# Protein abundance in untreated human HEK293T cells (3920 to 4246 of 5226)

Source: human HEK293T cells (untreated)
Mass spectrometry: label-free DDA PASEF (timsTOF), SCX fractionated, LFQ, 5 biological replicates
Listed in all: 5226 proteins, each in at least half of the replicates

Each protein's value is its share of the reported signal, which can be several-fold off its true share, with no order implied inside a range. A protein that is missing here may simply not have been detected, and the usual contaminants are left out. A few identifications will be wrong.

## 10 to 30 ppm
{"gene_name": "AAK1", "accession": "Q2M2I8"}
{"gene_name": "ABHD12", "accession": "Q8N2K0"}
{"gene_name": "ACADVL", "accession": "P49748"}
{"gene_name": "ACTR5", "accession": "Q9H9F9"}
{"gene_name": "ADAM17", "accession": "P78536"}
{"gene_name": "AGTPBP1", "accession": "Q9UPW5"}
{"gene_name": "AK4", "accession": "P27144"}
{"gene_name": "ALDH4A1", "accession": "P30038"}
{"gene_name": "ALG9", "accession": "Q9H6U8"}
{"gene_name": "AMPH", "accession": "P49418"}
{"gene_name": "ANAPC1", "accession": "Q9H1A4"}
{"gene_name": "ANAPC4", "accession": "Q9UJX5"}
{"gene_name": "ANKMY2", "accession": "Q8IV38"}
{"gene_name": "ANKRD11", "accession": "Q6UB99"}
{"gene_name": "ANKRD28", "accession": "O15084"}
{"gene_name": "ANKS1A", "accession": "Q92625"}
{"gene_name": "ANTKMT", "accession": "Q9BQD7"}
{"gene_name": "APC", "accession": "P25054"}
{"gene_name": "APOBEC3C", "accession": "Q9NRW3"}
{"gene_name": "APTX", "accession": "Q7Z2E3"}
{"gene_name": "ARHGEF12", "accession": "Q9NZN5"}
{"gene_name": "ARID3A", "accession": "Q99856"}
{"gene_name": "ARL13B", "accession": "Q3SXY8"}
{"gene_name": "ARMC9", "accession": "Q7Z3E5"}
{"gene_name": "ASPM", "accession": "Q8IZT6"}
{"gene_name": "ATE1", "accession": "O95260"}
{"gene_name": "ATG5", "accession": "Q9H1Y0"}
{"gene_name": "ATL2", "accession": "Q8NHH9"}
{"gene_name": "ATPAF2", "accession": "Q8N5M1"}
{"gene_name": "AURKA", "accession": "O14965"}
{"gene_name": "AVEN", "accession": "Q9NQS1"}
{"gene_name": "BASP1", "accession": "P80723"}
{"gene_name": "BCAT2", "accession": "O15382"}
{"gene_name": "BTAF1", "accession": "O14981"}
{"gene_name": "C18orf21", "accession": "Q32NC0"}
{"gene_name": "C5orf24", "accession": "Q7Z6I8"}
{"gene_name": "CAND2", "accession": "O75155"}
{"gene_name": "CASP2", "accession": "P42575"}
{"gene_name": "CASP6", "accession": "P55212"}
{"gene_name": "CCNT1", "accession": "O60563"}
{"gene_name": "CCS", "accession": "O14618"}
{"gene_name": "CENPM", "accession": "Q9NSP4"}
{"gene_name": "CENPQ", "accession": "Q7L2Z9"}
{"gene_name": "CEP350", "accession": "Q5VT06"}
{"gene_name": "CEP97", "accession": "Q8IW35"}
{"gene_name": "CHD3", "accession": "Q12873"}
{"gene_name": "CHMP2B", "accession": "Q9UQN3"}
{"gene_name": "CIT", "accession": "O14578"}
{"gene_name": "CMSS1", "accession": "Q9BQ75"}
{"gene_name": "CNOT4", "accession": "O95628"}
{"gene_name": "COBLL1", "accession": "Q53SF7"}
{"gene_name": "COG2", "accession": "Q14746"}
{"gene_name": "COG4", "accession": "Q9H9E3"}
{"gene_name": "COQ3", "accession": "Q9NZJ6"}
{"gene_name": "COX15", "accession": "Q7KZN9"}
{"gene_name": "CPD", "accession": "O75976"}
{"gene_name": "CRELD2", "accession": "Q6UXH1"}
{"gene_name": "CTSB", "accession": "P07858"}
{"gene_name": "CXXC1", "accession": "Q9P0U4"}
{"gene_name": "CYP20A1", "accession": "Q6UW02"}
{"gene_name": "DCAF11", "accession": "Q8TEB1"}
{"gene_name": "DCTN6", "accession": "O00399"}
{"gene_name": "DCUN1D1", "accession": "Q96GG9"}
{"gene_name": "DDAH2", "accession": "O95865"}
{"gene_name": "DENND6A", "accession": "Q8IWF6"}
{"gene_name": "DIS3L", "accession": "Q8TF46"}
{"gene_name": "DNAAF10", "accession": "Q96MX6"}
{"gene_name": "DNAJB12", "accession": "Q9NXW2"}
{"gene_name": "DOCK11", "accession": "Q5JSL3"}
{"gene_name": "DOCK9", "accession": "Q9BZ29"}
{"gene_name": "DTL", "accession": "Q9NZJ0"}
{"gene_name": "DUSP9", "accession": "Q99956"}
{"gene_name": "EEF1A2", "accession": "Q05639"}
{"gene_name": "EEF2K", "accession": "O00418"}
{"gene_name": "EFNB1", "accession": "P98172"}
{"gene_name": "EIF4ENIF1", "accession": "Q9NRA8"}
{"gene_name": "EPB41L5", "accession": "Q9HCM4"}
{"gene_name": "EPN1", "accession": "Q9Y6I3"}
{"gene_name": "ERBIN", "accession": "Q96RT1"}
{"gene_name": "ERCC4", "accession": "Q92889"}
{"gene_name": "EXOC1", "accession": "Q9NV70"}
{"gene_name": "FAH", "accession": "P16930"}
{"gene_name": "FAM91A1", "accession": "Q658Y4"}
{"gene_name": "FBXO3", "accession": "Q9UK99"}
{"gene_name": "FBXO9", "accession": "Q9UK97"}
{"gene_name": "FDX1", "accession": "P10109"}
{"gene_name": "FKBP7", "accession": "Q9Y680"}
{"gene_name": "FNBP1", "accession": "Q96RU3"}
{"gene_name": "FUCA2", "accession": "Q9BTY2"}
{"gene_name": "GALK1", "accession": "P51570"}
{"gene_name": "GCAT", "accession": "O75600"}
{"gene_name": "GGA1", "accession": "Q9UJY5"}
{"gene_name": "GGT7", "accession": "Q9UJ14"}
{"gene_name": "GJA1", "accession": "P17302"}
{"gene_name": "GLB1L2", "accession": "Q8IW92"}
{"gene_name": "GMDS", "accession": "O60547"}
{"gene_name": "GMEB1", "accession": "Q9Y692"}
{"gene_name": "GNE", "accession": "Q9Y223"}
{"gene_name": "GNG12", "accession": "Q9UBI6"}
{"gene_name": "GOSR2", "accession": "O14653"}
{"gene_name": "GPATCH11", "accession": "Q8N954"}
{"gene_name": "GPATCH8", "accession": "Q9UKJ3"}
{"gene_name": "GSN", "accession": "P06396"}
{"gene_name": "GTF2H2C/GTF2H2", "accession": "Q6P1K8"}
{"gene_name": "GTPBP3", "accession": "Q969Y2"}
{"gene_name": "GTSE1", "accession": "Q9NYZ3"}
{"gene_name": "GZF1", "accession": "Q9H116"}
{"gene_name": "HLCS", "accession": "P50747"}
{"gene_name": "HLTF", "accession": "Q14527"}
{"gene_name": "ICE2", "accession": "Q659A1"}
{"gene_name": "IGF1R", "accession": "P08069"}
{"gene_name": "IMPDH1", "accession": "P20839"}
{"gene_name": "INPPL1", "accession": "O15357"}
{"gene_name": "INSR", "accession": "P06213"}
{"gene_name": "INTS15", "accession": "Q96N11"}
{"gene_name": "INTS5", "accession": "Q6P9B9"}
{"gene_name": "INTS8", "accession": "Q75QN2"}
{"gene_name": "ITM2C", "accession": "Q9NQX7"}
{"gene_name": "JADE3", "accession": "Q92613"}
{"gene_name": "KAT6A", "accession": "Q92794"}
{"gene_name": "KCTD9", "accession": "Q7L273"}
{"gene_name": "KDM1B", "accession": "Q8NB78"}
{"gene_name": "KDM3A", "accession": "Q9Y4C1"}
{"gene_name": "KIF3A", "accession": "Q9Y496"}
{"gene_name": "KIRREL1", "accession": "Q96J84"}
{"gene_name": "KMT2C", "accession": "Q8NEZ4"}
{"gene_name": "LARP1B", "accession": "Q659C4"}
{"gene_name": "LENG1", "accession": "Q96BZ8"}
{"gene_name": "LIMD1", "accession": "Q9UGP4"}
{"gene_name": "LMBR1", "accession": "Q8WVP7"}
{"gene_name": "LMO7", "accession": "Q8WWI1"}
{"gene_name": "LPGAT1", "accession": "Q92604"}
{"gene_name": "LSG1", "accession": "Q9H089"}
{"gene_name": "MAGI1", "accession": "Q96QZ7"}
{"gene_name": "MAIP1", "accession": "Q8WWC4"}
{"gene_name": "MAN1A1", "accession": "P33908"}
{"gene_name": "MAP1A", "accession": "P78559"}
{"gene_name": "MAP1LC3B/MAP1LC3B2/MAP1LC3A", "accession": "Q9GZQ8"}
{"gene_name": "MAPT", "accession": "P10636"}
{"gene_name": "MARCHF6", "accession": "O60337"}
{"gene_name": "MBLAC2", "accession": "Q68D91"}
{"gene_name": "MCAM", "accession": "P43121"}
{"gene_name": "MCM10", "accession": "Q7L590"}
{"gene_name": "MEAF6", "accession": "Q9HAF1"}
{"gene_name": "MEAK7", "accession": "Q6P9B6"}
{"gene_name": "MED1", "accession": "Q15648"}
{"gene_name": "MED16", "accession": "Q9Y2X0"}
{"gene_name": "MED17", "accession": "Q9NVC6"}
{"gene_name": "MED20", "accession": "Q9H944"}
{"gene_name": "MEMO1", "accession": "Q9Y316"}
{"gene_name": "MGAT2", "accession": "Q10469"}
{"gene_name": "Mgu", "accession": "P10746"}
{"gene_name": "MIPEP", "accession": "Q99797"}
{"gene_name": "MRGBP", "accession": "Q9NV56"}
{"gene_name": "MRPL16", "accession": "Q9NX20"}
{"gene_name": "MRPL17", "accession": "Q9NRX2"}
{"gene_name": "MRPL30", "accession": "Q8TCC3"}
{"gene_name": "MRPL42", "accession": "Q9Y6G3"}
{"gene_name": "MRPS30", "accession": "Q9NP92"}
{"gene_name": "MTARC2", "accession": "Q969Z3"}
{"gene_name": "MTERF4", "accession": "Q7Z6M4"}
{"gene_name": "MTFP1", "accession": "Q9UDX5"}
{"gene_name": "MTMR1", "accession": "Q13613"}
{"gene_name": "NAF1", "accession": "Q96HR8"}
{"gene_name": "NCEH1", "accession": "Q6PIU2"}
{"gene_name": "NCR3LG1", "accession": "Q68D85"}
{"gene_name": "NDUFA2", "accession": "O43678"}
{"gene_name": "NDUFA5", "accession": "Q16718"}
{"gene_name": "NEK3", "accession": "P51956"}
{"gene_name": "NEPRO", "accession": "Q6NW34"}
{"gene_name": "NFYC", "accession": "Q13952"}
{"gene_name": "NKTR", "accession": "P30414"}
{"gene_name": "NSD3", "accession": "Q9BZ95"}
{"gene_name": "NSRP1", "accession": "Q9H0G5"}
{"gene_name": "NUDT19", "accession": "A8MXV4"}
{"gene_name": "NUDT9", "accession": "Q9BW91"}
{"gene_name": "NUTF2", "accession": "P61970"}
{"gene_name": "NXN", "accession": "Q6DKJ4"}
{"gene_name": "NXT1", "accession": "Q9UKK6"}
{"gene_name": "OS9", "accession": "Q13438"}
{"gene_name": "OSBPL3", "accession": "Q9H4L5"}
{"gene_name": "OSTF1", "accession": "Q92882"}
{"gene_name": "OXR1", "accession": "Q8N573"}
{"gene_name": "PAAF1", "accession": "Q9BRP4"}
{"gene_name": "PACC1", "accession": "Q9H813"}
{"gene_name": "PALM", "accession": "O75781"}
{"gene_name": "PALS1", "accession": "Q8N3R9"}
{"gene_name": "PARP2", "accession": "Q9UGN5"}
{"gene_name": "PCK2", "accession": "Q16822"}
{"gene_name": "PDCD2L", "accession": "Q9BRP1"}
{"gene_name": "PDE6D", "accession": "O43924"}
{"gene_name": "PEX11B", "accession": "O96011"}
{"gene_name": "PHKA1", "accession": "P46020"}
{"gene_name": "PLBD2", "accession": "Q8NHP8"}
{"gene_name": "PLCB3", "accession": "Q01970"}
{"gene_name": "PNMA8A", "accession": "Q86V59"}
{"gene_name": "PNPO", "accession": "Q9NVS9"}
{"gene_name": "POGLUT2", "accession": "Q6UW63"}
{"gene_name": "POLD2", "accession": "P49005"}
{"gene_name": "POLR3B", "accession": "Q9NW08"}
{"gene_name": "POLR3G", "accession": "O15318"}
{"gene_name": "PRKACB", "accession": "P22694"}
{"gene_name": "PRKAR1B", "accession": "P31321"}
{"gene_name": "PRPF18", "accession": "Q99633"}
{"gene_name": "PTDSS1", "accession": "P48651"}
{"gene_name": "PTK2", "accession": "Q05397"}
{"gene_name": "PTP4A2", "accession": "Q12974"}
{"gene_name": "PTPMT1", "accession": "Q8WUK0"}
{"gene_name": "PTPN2", "accession": "P17706"}
{"gene_name": "PTPN23", "accession": "Q9H3S7"}
{"gene_name": "PXN", "accession": "P49023"}
{"gene_name": "PYCR3", "accession": "Q53H96"}
{"gene_name": "Q6ZSR9", "accession": "Q6ZSR9"}
{"gene_name": "RAB13", "accession": "P51153"}
{"gene_name": "RAB2B", "accession": "Q8WUD1"}
{"gene_name": "RABGEF1", "accession": "Q9UJ41"}
{"gene_name": "RAI1", "accession": "Q7Z5J4"}
{"gene_name": "RAI14", "accession": "Q9P0K7"}
{"gene_name": "RALGAPA2", "accession": "Q2PPJ7"}
{"gene_name": "RAP2B", "accession": "P61225"}
{"gene_name": "RASA1", "accession": "P20936"}
{"gene_name": "RAVER2", "accession": "Q9HCJ3"}
{"gene_name": "RBM27", "accession": "Q9P2N5"}
{"gene_name": "RBM7", "accession": "Q9Y580"}
{"gene_name": "RCOR3", "accession": "Q9P2K3"}
{"gene_name": "REL", "accession": "Q04864"}
{"gene_name": "RFXAP", "accession": "O00287"}
{"gene_name": "RGPD5", "accession": "Q99666"}
{"gene_name": "RHOT1", "accession": "Q8IXI2"}
{"gene_name": "RIOK3", "accession": "O14730"}
{"gene_name": "RMND1", "accession": "Q9NWS8"}
{"gene_name": "RNF168", "accession": "Q8IYW5"}
{"gene_name": "RNF169", "accession": "Q8NCN4"}
{"gene_name": "RNPC3", "accession": "Q96LT9"}
{"gene_name": "RRAGA/RRAGB", "accession": "Q7L523"}
{"gene_name": "RSBN1", "accession": "Q5VWQ0"}
{"gene_name": "RYBP", "accession": "Q8N488"}
{"gene_name": "SAMD1", "accession": "Q6SPF0"}
{"gene_name": "SEC24D", "accession": "O94855"}
{"gene_name": "SEPTIN10", "accession": "Q9P0V9"}
{"gene_name": "SETDB1", "accession": "Q15047"}
{"gene_name": "SGO2", "accession": "Q562F6"}
{"gene_name": "SGPL1", "accession": "O95470"}
{"gene_name": "SHPRH", "accession": "Q149N8"}
{"gene_name": "SINHCAF", "accession": "Q9NP50"}
{"gene_name": "SIPA1L3", "accession": "O60292"}
{"gene_name": "SKP2", "accession": "Q13309"}
{"gene_name": "SLAIN1", "accession": "Q8ND83"}
{"gene_name": "SLAIN2", "accession": "Q9P270"}
{"gene_name": "SLC18B1", "accession": "Q6NT16"}
{"gene_name": "SLC1A4", "accession": "P43007"}
{"gene_name": "SLC25A17", "accession": "O43808"}
{"gene_name": "SLC30A5", "accession": "Q8TAD4"}
{"gene_name": "SLC30A9", "accession": "Q6PML9"}
{"gene_name": "SLC44A1", "accession": "Q8WWI5"}
{"gene_name": "SMARCAL1", "accession": "Q9NZC9"}
{"gene_name": "SNRPG/SNRPGP15", "accession": "P62308"}
{"gene_name": "SP3", "accession": "Q02447"}
{"gene_name": "SPC25", "accession": "Q9HBM1"}
{"gene_name": "SPCS1", "accession": "Q9Y6A9"}
{"gene_name": "SPINDOC", "accession": "Q9BUA3"}
{"gene_name": "STK24", "accession": "Q9Y6E0"}
{"gene_name": "STRN4", "accession": "Q9NRL3"}
{"gene_name": "STX18", "accession": "Q9P2W9"}
{"gene_name": "STXBP4", "accession": "Q6ZWJ1"}
{"gene_name": "SURF2", "accession": "Q15527"}
{"gene_name": "SVIL", "accession": "O95425"}
{"gene_name": "SWAP70", "accession": "Q9UH65"}
{"gene_name": "SYAP1", "accession": "Q96A49"}
{"gene_name": "SYNJ1", "accession": "O43426"}
{"gene_name": "SYNJ2BP", "accession": "P57105"}
{"gene_name": "TAF2", "accession": "Q6P1X5"}
{"gene_name": "TAF5L", "accession": "O75529"}
{"gene_name": "TASOR2", "accession": "Q5VWN6"}
{"gene_name": "TBCD", "accession": "Q9BTW9"}
{"gene_name": "TBX3", "accession": "O15119"}
{"gene_name": "TCEAL4", "accession": "Q96EI5"}
{"gene_name": "TCF20", "accession": "Q9UGU0"}
{"gene_name": "TDRD7", "accession": "Q8NHU6"}
{"gene_name": "THEM6", "accession": "Q8WUY1"}
{"gene_name": "THYN1", "accession": "Q9P016"}
{"gene_name": "TMED8", "accession": "Q6PL24"}
{"gene_name": "TMEM128", "accession": "Q5BJH2"}
{"gene_name": "TMEM192", "accession": "Q8IY95"}
{"gene_name": "TMEM205", "accession": "Q6UW68"}
{"gene_name": "TMEM9", "accession": "Q9P0T7"}
{"gene_name": "TMUB2", "accession": "Q71RG4"}
{"gene_name": "TNIK", "accession": "Q9UKE5"}
{"gene_name": "TOP3A", "accession": "Q13472"}
{"gene_name": "TRAPPC4", "accession": "Q9Y296"}
{"gene_name": "TRAPPC5", "accession": "Q8IUR0"}
{"gene_name": "TRMT13", "accession": "Q9NUP7"}
{"gene_name": "TRNT1", "accession": "Q96Q11"}
{"gene_name": "TSEN34", "accession": "Q9BSV6"}
{"gene_name": "TST", "accession": "Q16762"}
{"gene_name": "TTC13", "accession": "Q8NBP0"}
{"gene_name": "TTC28", "accession": "Q96AY4"}
{"gene_name": "TTF1", "accession": "Q15361"}
{"gene_name": "TWNK", "accession": "Q96RR1"}
{"gene_name": "UBE2C", "accession": "O00762"}
{"gene_name": "UBE2R2", "accession": "Q712K3"}
{"gene_name": "UBE3C", "accession": "Q15386"}
{"gene_name": "ULK3", "accession": "Q6PHR2"}
{"gene_name": "UPF2", "accession": "Q9HAU5"}
{"gene_name": "USP28", "accession": "Q96RU2"}
{"gene_name": "VMA12", "accession": "Q8N511"}
{"gene_name": "VPS16", "accession": "Q9H269"}
{"gene_name": "VPS18", "accession": "Q9P253"}
{"gene_name": "VPS26B", "accession": "Q4G0F5"}
{"gene_name": "VPS45", "accession": "Q9NRW7"}
{"gene_name": "VRK2", "accession": "Q86Y07"}
{"gene_name": "VRK3", "accession": "Q8IV63"}
{"gene_name": "WASF1", "accession": "Q92558"}
{"gene_name": "WASH3P/WASH2P/WASHC1", "accession": "C4AMC7"}
{"gene_name": "WDR26", "accession": "Q9H7D7"}
{"gene_name": "WDR76", "accession": "Q9H967"}
{"gene_name": "WDR91", "accession": "A4D1P6"}
{"gene_name": "WRN", "accession": "Q14191"}
{"gene_name": "XPO4", "accession": "Q9C0E2"}
{"gene_name": "YEATS4", "accession": "O95619"}
{"gene_name": "YOD1", "accession": "Q5VVQ6"}
{"gene_name": "ZBTB11", "accession": "O95625"}
{"gene_name": "ZCCHC9", "accession": "Q8N567"}
{"gene_name": "ZEB2", "accession": "O60315"}
{"gene_name": "ZHX1", "accession": "Q9UKY1"}
{"gene_name": "ZNF143", "accession": "P52747"}
{"gene_name": "ZNF629", "accession": "Q9UEG4"}